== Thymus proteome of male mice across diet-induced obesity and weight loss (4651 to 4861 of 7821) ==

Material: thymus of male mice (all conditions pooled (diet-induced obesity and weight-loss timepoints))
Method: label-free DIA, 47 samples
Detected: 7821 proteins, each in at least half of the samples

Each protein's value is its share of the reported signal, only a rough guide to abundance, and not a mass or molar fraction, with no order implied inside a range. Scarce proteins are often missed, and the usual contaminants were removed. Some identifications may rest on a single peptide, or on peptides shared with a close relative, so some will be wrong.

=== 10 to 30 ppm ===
Abcc12 [Q80WJ6]
Acbd5 [Q5XG73]
Ager [Q62151]
Aida [Q8C4Q6]
Ambp [Q07456]
Amy2a5 [P00688]
Anapc16 [Q9CPV2]
Antkmt [Q501J2]
Apobec3 [Q99J72]
Arhgef10 [Q8C033]
Arl6ip4 [Q9JM93]
Asb3 [Q9WV72]
Ate1 [Q9Z2A5]
Azgp1 [Q64726]
Baz1a [O88379]
Bcat1 [P24288]
Borcs5 [Q9D920]
Bpifa1 [P97361]
C1galt1c1 [Q9JMG2]
Ca4 [Q64444]
Calb1/Calb2 [P12658]
Capn7 [Q9R1S8]
Ccdc51 [Q3URS9]
Ccdc88a [Q5SNZ0]
Ccdc93 [Q7TQK5]
Ccnc [Q62447]
Cd163 [Q2VLH6]
Cdk8 [Q8R3L8]
Cdkn2c [Q60772]
Cebpz [P53569]
Cenps [Q9D084]
Chmp5 [Q9D7S9]
Ciao2a [Q9DCL2]
Cldn1 [O88551]
Cnot6l [Q8VEG6]
Cnpy3 [Q9DAU1]
Cog6 [Q8R3I3]
Coil [Q5SU73]
Commd5 [Q8R395]
Cyp20a1 [Q8BKE6]
Cyp2b19 [O55071]
Dda1 [Q9D9Z5]
Ddx20 [Q9JJY4]
Dgat1 [Q9Z2A7]
Dhx34 [Q9DBV3]
Dnaaf5 [B9EJR8]
Dnph1 [Q80VJ3]
Dolpp1 [Q9JMF7]
Dph5 [Q9CWQ0]
Dtna [Q9D2N4]
Dysf [Q9ESD7]
Edem1 [Q925U4]
Egln1 [Q91YE3]
Ehmt2 [Q9Z148]
Emilin1 [Q99K41]
Eml6 [Q5SQM0]
Eng [Q63961]
Epsti1 [Q8VDI1]
Etv6 [P97360]
Exoc5 [Q3TPX4]
Eya3 [P97480]
Fam114a1 [Q9D281]
Farp1 [F8VPU2]
Fbp1 [Q9QXD6]
Fbxo6 [Q9QZN4]
Fbxw11 [Q5SRY7]
Fcho1 [Q8K285]
Fhod1 [Q6P9Q4]
Fig4 [Q91WF7]
Fkbp10 [Q61576]
Frmd8 [Q3UFK8]
Fuom [Q8R2K1]
Gdpd1 [Q9CRY7]
Golga7 [Q91W53]
H2-Q10 [P01898]
H3c2 [P84228]
Hhatl [Q9D1G3]
Hint3 [Q9CPS6]
Hs2st1 [Q8R3H7]
Hspb6 [Q5EBG6]
Ifi203 [O35368]
Igkv9-120 [P01639]
Ing3 [Q8VEK6]
Iqsec1 [Q8R0S2]
Itga4 [Q00651]
Jak3 [Q62137]
Kat8 [Q9D1P2]
Kif13a [Q9EQW7]
Kif16b [B1AVY7]
Kif1b [Q60575]
Klc3 [Q91W40]
Klhdc4 [Q921I2]
Lhpp [Q9D7I5]
Lig4 [Q8BTF7]
Limch1 [Q3UH68]
Lmo4 [P61969]
Lpcat1 [Q3TFD2]
Man2b2 [O54782]
Med10 [Q9CXU0]
Med27 [Q9DB40]
Med8 [Q9D7W5]
Mff [Q6PCP5]
Mmab [Q9D273]
Morf4l2 [Q9R0Q4]
Mpo [P11247]
Mrpl48 [Q8JZS9]
Mtmr12 [Q80TA6]
Mtrfr [Q80VP5]
Naa20 [P61600]
Naalad2 [Q9CZR2]
Ncf1 [Q09014]
Ndufaf3 [Q9JKL4]
Nfkb2 [Q9WTK5]
Nlrx1 [Q3TL44]
Nmnat1 [Q9EPA7]
Nmnat3 [Q99JR6]
Noc2l [Q9WV70]
Nop53 [Q8BK35]
Nsmaf [O35242]
Orm1 [Q60590]
Otulin [Q3UCV8]
P01660, Ig kappa chain V-III region PC 3741/TEPC 111
P01819, Ig heavy chain V region MOPC 141
P2rx4 [Q9JJX6]
Pacc1 [Q9D771]
Parp10 [Q8CIE4]
Pdia5 [Q921X9]
Pdxp [P60487]
Pelo [Q80X73]
Phc3 [Q8CHP6]
Pi4k2a [Q2TBE6]
Pik3cd [O35904]
Pip4k2c [Q91XU3]
Plscr1 [Q9JJ00]
Poc1a [Q8JZX3]
Polr3f [Q921X6]
Pou2f1 [P25425]
Ppip5k2 [Q6ZQB6]
Prkci [Q62074]
Ptpra [P18052]
Pus10 [Q9D3U0]
Q80X32, UPF0461 protein C5orf24 homolog
Q9CRW3, UPF0538 protein C2orf76 homolog
Ranbp10 [Q6VN19]
Rasa3 [Q60790]
Rbm43 [Q99J64]
Rdh13 [Q8CEE7]
Renbp [P82343]
Rhag [Q9QUT0]
Ripor2 [Q80U16]
Rps6kb2 [Q9Z1M4]
Rrp1b [Q91YK2]
Rtf2 [Q99K95]
Rufy3 [Q9D394]
Scaf4 [Q7TSH6]
Senp1 [P59110]
Serpinf1 [P97298]
Shpk [Q9D5J6]
Sigmar1 [O55242]
Skt [A2AQ25]
Slc30a5 [Q8R4H9]
Slc36a1 [Q8K4D3]
Slc38a1 [Q8K2P7]
Slc38a10 [Q5I012]
Slc43a2 [Q8CGA3]
Slc44a1 [Q6X893]
Slc9a1 [Q61165]
Smc5 [Q8CG46]
Smpdl3a [P70158]
Snca [O55042]
Sort1 [Q6PHU5]
Sp2 [Q9D2H6]
Sp3 [O70494]
Spats2 [Q8K1N4]
Spg11 [Q3UHA3]
Stx16 [Q8BVI5]
Suox [Q8R086]
Synpo [Q8CC35]
Tars2 [Q3UQ84]
Tbxa2r [P30987]
Tgfb1i1 [Q62219]
Timm22 [Q9CQ85]
Tm9sf1 [Q9DBU0]
Tmco5b [Q80X59]
Tmem87a [Q8BXN9]
Tmf1 [B9EKI3]
Tnnc2 [P20801]
Tnni2 [P13412]
Tnnt2 [P50752]
Tnnt3 [Q9QZ47]
Tonsl [Q6NZL6]
Tspan9 [Q8BJU2]
Tut1 [Q8R3F9]
Tyw1 [Q8BJM7]
Ucp3 [P56501]
Ufsp2 [Q99K23]
Uqcc2 [Q9CQY6]
Uvrag [Q8K245]
Vps41 [Q5KU39]
Vps53 [Q8CCB4]
Wdr3 [Q8BHB4]
Wdr4 [Q9EP82]
Wdr55 [Q9CX97]
Wdr81 [Q5ND34]
Xpc [P51612]
Zc3h18 [Q0P678]
Zmiz1 [Q6P1E1]
Znf526 [Q8BI66]
Znf622 [Q91VY9]
Zng1 [Q8VEH6]
Zranb2 [Q9R020]